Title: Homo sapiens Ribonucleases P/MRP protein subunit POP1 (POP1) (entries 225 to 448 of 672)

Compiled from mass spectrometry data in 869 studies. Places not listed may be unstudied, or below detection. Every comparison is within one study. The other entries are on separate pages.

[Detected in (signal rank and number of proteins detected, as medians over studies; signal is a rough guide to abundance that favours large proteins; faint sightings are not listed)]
- ML-2 cells; rank 1700 of 5800 (1 study)
- MEG-01 cells; rank 1900 of 7300 (2 studies, 1900 to 2000)
- MO3.13 cells; rank 1300 of 3200 (1 study)
- A549-hACE2 cells; rank 1800 of 6700 (1 study)
- Caki-2 cells; rank 1300 of 3300 (1 study)
- SK-N-BE(2)-C cells; rank 1600 of 4700 (1 study)
- KCNR cells; rank 2100 of 8700 (1 study)
- NB1 cells; rank 2100 of 8300 (2 studies, 1500 to 2600)
- 451Lu cells; rank 1400 of 4000 (1 study)
- 143B cells; rank 1500 of 4500 (1 study)
- LNCaP cells; rank 1800 of 6100 (6 studies, 1600 to 3000)
- JHOC-5 cells; rank 1900 of 6900 (2 studies, 1700 to 2100)
- A431 cells; rank 2000 of 7900 (3 studies, 560 to 3000)
- ECRF24 cells; rank 1300 of 3300 (1 study)
- lentoid bodies; rank 2200 of 8700 (1 study)
- U2OS cells; rank 1900 of 6500 (14 studies, middle half 1600 to 2500)
- articular chondrocytes; rank 2000 of 7200 (1 study)
- SW620 cells; rank 1900 of 6700 (4 studies, 1300 to 2700)
- PNT1A cells; rank 1700 of 5300 (1 study)
- Ishikawa cells; rank 1900 of 6800 (1 study)
- HPNE cells; rank 1600 of 4900 (1 study)
- NCH82 cells; rank 1200 of 2600 (1 study)
- Huh7 cells (Homo sapiens with Severe acute respiratory syndrome coronavirus 2); rank 1800 of 5900 (2 studies, 1400 to 2200)
- H441 cells; rank 2100 of 7700 (2 studies)
- NCI-H1975 cells; rank 1700 of 5500 (2 studies, 980 to 2500)
- iPSC-derived neuronal cells; rank 2100 of 7600 (1 study)
- T-ALL cells; rank 2100 of 7500 (1 study)
- OECM-1 cells; rank 1900 of 6700 (1 study)
- SU-DIPGXIII cells; rank 1200 of 2600 (1 study)
- tumor; rank 1900 of 6200 (1 study)
- MDA-MB-468 cells; rank 1900 of 6200 (4 studies, 1600 to 2200)
- ACHN cells; rank 1400 of 3400 (1 study)
- Ewing sarcoma cells; rank 2000 of 7300 (1 study)
- gingival fibroblasts (Homo sapiens with Human alphaherpesvirus 1); rank 1700 of 5200 (1 study)
- COR-L24 cells; rank 2200 of 8500 (1 study)
- SK-MEL-239 cells; rank 1600 of 4700 (1 study)
- MIA PaCa-2 cells; rank 1900 of 6100 (9 studies, middle half 1600 to 2000)
- SK-N-SH cells (Homo sapiens with Severe acute respiratory syndrome coronavirus 2); rank 1700 of 4600 (1 study)
- SaOS-2 cells; rank 2000 of 7000 (1 study)
- brain endothelial cells; rank 2200 of 8500 (1 study)
- UPMM2 cells; rank 1300 of 3000 (1 study)
- aortic endothelial cells; rank 2300 of 8600 (1 study)
- H4 cells; rank 1800 of 5100 (1 study)
- cancer-associated fibroblasts; rank 2000 of 6700 (2 studies, 1100 to 2900)
- osteoblasts; rank 2100 of 7100 (1 study)
- OV231 cells; rank 2100 of 7200 (1 study)
- BJ-5ta cells; rank 2000 of 6400 (1 study)
- SK-BR-3 cells; rank 1900 of 5600 (3 studies, 1700 to 2300)
- NCI-H292 cells; rank 1900 of 6000 (1 study)
- HBEC3-KT cells; rank 1700 of 4600 (1 study)
- SW480 cells; rank 2100 of 6700 (8 studies, middle half 1800 to 3100)
- NLF cells; rank 1500 of 3600 (1 study)
- stem cell-derived cerebral organoids; rank 1900 of 5600 (1 study)
- HFF-1 cells (Homo sapiens with Human betaherpesvirus 5); rank 1800 of 5100 (1 study)
- Ramos cells; rank 1700 of 4500 (5 studies, 970 to 3200)
- NCI-H838 cells; rank 1400 of 3100 (1 study)
- A549 cells; rank 2000 of 6500 (24 studies, middle half 1600 to 2400)
- HEK293 cells; rank 2000 of 6500 (40 studies, middle half 1300 to 2700)
- HK-2 cells (Homo sapiens with Severe acute respiratory syndrome coronavirus 2); rank 1700 of 4300 (1 study)
- JeKo-1 cells; rank 1900 of 5500 (1 study)
- MV4-11 cells; rank 2000 of 6300 (6 studies, 1200 to 2500)
- BT-549 cells; rank 2000 of 5900 (4 studies, 880 to 2100)
- cholangiocytes; rank 2200 of 7500 (1 study)
- mammary xenograft tumor (Homo sapiens with Mus musculus); rank 2300 of 8100 (1 study)
- MOLT-4 cells; rank 1900 of 5600 (2 studies, 1700 to 2200)
- GP2d cells; rank 2000 of 6200 (1 study)
- IGROV1 cells; rank 1900 of 5200 (1 study)
- LPS141 cells; rank 2100 of 6600 (1 study)
- T-REx-293 cells; rank 2200 of 7100 (2 studies, 2200 to 2300)
- Calu-3 cells (Homo sapiens with Severe acute respiratory syndrome coronavirus 2); rank 2300 of 7400 (3 studies, 1700 to 3900)
- kidney endothelial cells; rank 2400 of 8500 (1 study)
- iPSC-derived neural cells; rank 2400 of 8300 (1 study)
- K562 cells; rank 2100 of 6100 (21 studies, middle half 1600 to 2600)
- low-grade serous ovarian carcinoma cell lines; rank 1900 of 5500 (1 study)
- EA.hy926 cells; rank 2300 of 7900 (2 studies, 1800 to 2900)
- Capan-2 cells; rank 1600 of 3700 (2 studies, 840 to 2400)
- lung endothelial cells; rank 2400 of 8500 (1 study)
- Kasumi-1 cells; rank 1800 of 4500 (3 studies, 1400 to 1800)
- VCaP cells; rank 2100 of 6300 (2 studies, 1500 to 2700)
- THP-1 cells (Homo sapiens with Mycobacterium marinum); rank 1500 of 3100 (1 study)
- CD34+ hematopoietic stem/progenitor cells; rank 2200 of 7000 (1 study)
- WaGa cells (Homo sapiens with Merkel cell polyomavirus); rank 1700 of 4200 (1 study)
- bronchial epithelial cells; rank 2000 of 5500 (1 study)
- H1299 cells; rank 2300 of 7500 (2 studies, 1500 to 3200)
- AC16 cells (Homo sapiens with Severe acute respiratory syndrome coronavirus 2); rank 1800 of 4400 (1 study)
- mesenchymal stem cells; rank 2200 of 6900 (2 studies, 1700 to 2800)
- RPMI-8226 cells; rank 2100 of 6200 (2 studies, 1900 to 2400)
- epithelial cells; rank 1400 of 2900 (1 study)
- SH-SY5Y cells; rank 2300 of 7500 (11 studies, middle half 2200 to 3400)
- glioblastoma cells; rank 2300 of 7200 (3 studies, 1500 to 3700)
- pancreatic stellate cells; rank 1800 of 4200 (1 study)
- medulloblastoma tumor; rank 2500 of 8300 (1 study)
- Flp-In 293 cells; rank 2400 of 7700 (1 study)
- DLD-1 cells; rank 1800 of 4200 (8 studies, middle half 1500 to 2000)
- BLM cells; rank 2400 of 7700 (1 study)
- MelJuSo cells; rank 1900 of 5000 (2 studies, 1300 to 2600)
- iPSC-derived retinal pigment epithelium; rank 2400 of 7600 (1 study)
- MCF7-TR cells; rank 1500 of 3100 (1 study)
- TT cells; rank 2500 of 8100 (1 study)
- embryonic stem cells; rank 2300 of 7200 (5 studies, 1100 to 4100)
- diffuse intrinsic pontine glioma cells; rank 1700 of 3800 (1 study)
- iPSC-derived midbrain progenitor cells; rank 2200 of 6700 (1 study)
- EGI-1 cells; rank 2100 of 5800 (1 study)
- PeTa cells; rank 1700 of 3700 (1 study)
- head and neck squamous cell carcinoma tumor; rank 2700 of 9200 (1 study)
- organotypic epidermis; rank 2300 of 6700 (1 study)
- induced pluripotent stem cells; rank 2500 of 7700 (14 studies, middle half 2200 to 2700)
- glioblastoma stem cells; rank 1600 of 3400 (1 study)
- bronchial epithelial cells (Homo sapiens with Severe acute respiratory syndrome coronavirus 2); rank 2100 of 5400 (1 study)
- BT-474 cells; rank 2200 of 5800 (4 studies, 1700 to 2600)
- MDA-MB-231 cells; rank 2000 of 4900 (30 studies, middle half 1700 to 2300)
- Jurkat cells; rank 2400 of 6800 (11 studies, middle half 2100 to 2500)
- choroid plexus organoids; rank 2300 of 6300 (1 study)
- SW480 and SW620 cells; rank 1700 of 3700 (1 study)
- peripheral blood AML blasts; rank 2100 of 5500 (1 study)
- SW48 cells; rank 1700 of 3400 (1 study)
- RPTEC/TERT1 cells; rank 1800 of 4000 (1 study)
- valve interstitial cells; rank 2500 of 7600 (1 study)
- AsPC-1 cells; rank 2100 of 5300 (2 studies, 1800 to 2400)
- T47D cells; rank 2200 of 5600 (5 studies, 1700 to 2500)
- ARPE-19 cells; rank 2400 of 6600 (2 studies, 1500 to 3300)
- prostate tumor orthograft (Homo sapiens with Mus musculus); rank 1600 of 3000 (1 study)
- DAOY cells; rank 2300 of 5900 (2 studies, 2200 to 2300)
- ovarian tumor; rank 2500 of 7300 (3 studies, 1200 to 3600)
- A2780 cells; rank 2500 of 7300 (3 studies, 2400 to 3300)
- RPE1 cells; rank 1800 of 3800 (4 studies, 1800 to 2600)
- neural progenitor cells; rank 2400 of 6500 (4 studies, 1500 to 3600)
- bronchial epithelial cells (Homo sapiens with Severe acute respiratory syndrome-related coronavirus); rank 2200 of 5400 (1 study)
- breast; rank 2300 of 5900 (1 study)
- CuFi-5 cells; rank 1800 of 3700 (1 study)
- A549 cells (Homo sapiens with Severe acute respiratory syndrome coronavirus 2); rank 1900 of 4100 (4 studies, 1500 to 2300)
- hTERT RPE-1 cells; rank 2500 of 7100 (3 studies, 1200 to 2900)
- colorectal cancer organoids; rank 2400 of 6300 (2 studies, 1300 to 3500)
- proximal tubular epithelial cells; rank 2400 of 6400 (1 study)
- induced neurons; rank 2600 of 7600 (3 studies, 2600 to 3900)
- Caco-2 cells (Homo sapiens with Severe acute respiratory syndrome coronavirus 2); rank 2200 of 5100 (4 studies, 1800 to 2500)
- keratinocytes; rank 2000 of 4200 (4 studies, 1700 to 2600)
- hESC-derived organoids; rank 2600 of 7200 (1 study)
- HFFF2 cells (Homo sapiens with Human betaherpesvirus 5); rank 2500 of 6800 (1 study)
- WM239A cells; rank 2600 of 7200 (1 study)
- OPM-2 cells; rank 2800 of 8100 (1 study)
- Caco-2 cells; rank 2200 of 5200 (5 studies, 1900 to 3800)
- limbal epithelial stem cells; rank 2000 of 4100 (1 study)
- dermal microvascular endothelial cells; rank 2500 of 6700 (2 studies, 1900 to 3100)
- Merkel cell carcinoma xenograft tumor (Homo sapiens with Mus musculus); rank 3200 of 11000 (1 study)
- hepatic stellate cells; rank 2500 of 6400 (1 study)
- HUVEC; rank 2500 of 6500 (5 studies, 1200 to 3100)
- peripheral blood leukemia cells; rank 2300 of 5600 (3 studies, 2200 to 2400)
- 22Rv1 cells; rank 2200 of 5100 (8 studies, middle half 1500 to 2600)
- OMM2.5 cells; rank 1800 of 3400 (1 study)
- T cells; rank 2100 of 4400 (5 studies, 280 to 3100)
- liver endothelial cells; rank 2900 of 8400 (1 study)
- iPSC-derived neurons; rank 2600 of 6900 (5 studies, 2200 to 4000)
- Panc-1 cells; rank 2500 of 6200 (6 studies, 400 to 3200)
- iPS cells; rank 2700 of 7100 (2 studies, 2500 to 2800)
- BT40 cells; rank 2200 of 4600 (1 study)
- MM.1S cells; rank 2400 of 5600 (6 studies, 1600 to 3400)
- trophectoderm-like cells; rank 3000 of 8600 (1 study)
- bone marrow stromal stem cells; rank 1900 of 3700 (1 study)
- NBL-S cells; rank 2000 of 3900 (1 study)
- umbilical vein endothelial cells; rank 2500 of 5900 (3 studies, 62 to 3400)
- Calu-3 cells; rank 2800 of 7400 (2 studies, 1700 to 3900)
- LUHMES cells; rank 2200 of 4700 (2 studies, 2000 to 2400)
- HMC3 cells; rank 2900 of 8100 (2 studies, 2400 to 3400)
- endothelial colony forming cells; rank 3000 of 8300 (1 study)
- MNT-1 cells; rank 2500 of 5800 (2 studies, 1500 to 3400)
- EBC-1 cells; rank 2700 of 7100 (1 study)
- retinal pigment epithelium; rank 2800 of 7100 (1 study)
- HD-MB03 cells; rank 2200 of 4300 (2 studies, 1300 to 3000)
- enteroids; rank 2600 of 6300 (1 study)
- SW1710 cells; rank 1700 of 2500 (1 study)
- blood outgrowth endothelial cells; rank 3000 of 8300 (1 study)
- breast cell lines; rank 1600 of 2300 (1 study)
- luminal progenitor cells; rank 2500 of 5800 (1 study)
- HFF-1 cells; rank 2400 of 5400 (3 studies, 1900 to 3100)
- RT-112 cells; rank 1700 of 2600 (1 study)
- Patu-T cells; rank 1800 of 2800 (1 study)
- pluripotent stem cells; rank 2500 of 5600 (1 study)
- iPSC-derived myoblasts; rank 2500 of 5700 (1 study)
- SeAx cells; rank 2000 of 3500 (1 study)
- NIH:OVCAR-3 cells; rank 2400 of 4900 (1 study)
- HepG2 cells; rank 2900 of 7200 (15 studies, middle half 2100 to 3200)
- colon organoids; rank 2500 of 5400 (2 studies, 1700 to 3300)
- CD8+ T cells; rank 1900 of 2900 (1 study)
- KURAMOCHI cells; rank 2500 of 5100 (1 study)
- AML cells; rank 2700 of 5800 (4 studies, 1400 to 3900)
- Burkitt lymphoma tumor; rank 2400 of 4900 (1 study)
- VL-17A cells; rank 2700 of 6100 (1 study)
- HK-2 cells; rank 2400 of 4600 (2 studies)
- patient-derived tumoroids; rank 2900 of 6600 (1 study)
- NCI-H2030 cells; rank 2600 of 5600 (2 studies, 2300 to 3000)
- H460 cells; rank 2400 of 4800 (2 studies, 1800 to 3100)
- cardiac endothelial cells; rank 3200 of 8400 (1 study)
- MKL-1 cells (Homo sapiens with Merkel cell polyomavirus); rank 2200 of 3900 (1 study)
- brain microvascular endothelial cells; rank 2500 of 5100 (4 studies, 2400 to 2900)
- NT2-D1 cells; rank 2500 of 4800 (1 study)
- HFFF2 cells; rank 2900 of 6700 (1 study)
- KGN cells; rank 2400 of 4600 (2 studies, 2200 to 2700)
- A549-ACE2 cells (Homo sapiens with Severe acute respiratory syndrome-related coronavirus); rank 2700 of 5700 (1 study)
- pluripotent stem cell-derived neurons; rank 2300 of 4100 (1 study)
- patient-derived glioblastoma cells; rank 2300 of 4100 (1 study)
- iPSC-derived astrocytes (Homo sapiens with JC polyomavirus); rank 3200 of 7600 (1 study)
- trophoblast stem cells; rank 2600 of 5200 (2 studies, 2100 to 3200)
- neural stem cells; rank 3400 of 8400 (2 studies, 3300 to 3400)
- liver sinusoidal endothelial cells; rank 3000 of 6800 (1 study)
- dermal lymphatic endothelial cells; rank 2500 of 4600 (1 study)
- iPSC-derived microglia; rank 3000 of 6700 (2 studies, 2500 to 3500)
- H4 neuroglioma cells; rank 2200 of 3500 (1 study)
- iPSC-derived cardiac cells; rank 3100 of 6800 (1 study)
- AGS cells; rank 2700 of 5300 (3 studies, 2100 to 3400)
- SK-OV-3 cells; rank 2600 of 4800 (3 studies, 2600 to 3100)
- SK-HEP-1 cells; rank 2300 of 3600 (1 study)
- 2102Ep cells; rank 2100 of 3200 (1 study)
- melanoma; rank 3200 of 7400 (2 studies, 2300 to 4100)
- granulosa cells; rank 2700 of 5200 (2 studies, 2400 to 3100)
- MOLT-16 cells; rank 2200 of 3400 (1 study)
- activated CD4+ T cells; rank 2200 of 3400 (1 study)
- MAST109 cells; rank 3600 of 8700 (1 study)
- CD4+ CAR-T cells; rank 2700 of 5100 (1 study)
- pericytes; rank 3100 of 6500 (1 study)
- DU145 cells; rank 3000 of 6200 (2 studies, 2500 to 3600)
- BxPC-3 cells; rank 2200 of 3300 (3 studies, 390 to 2300)
- AMO-1 cells; rank 2400 of 3900 (2 studies, 1800 to 3000)
- AC16 cells; rank 3100 of 6500 (2 studies, 2800 to 3400)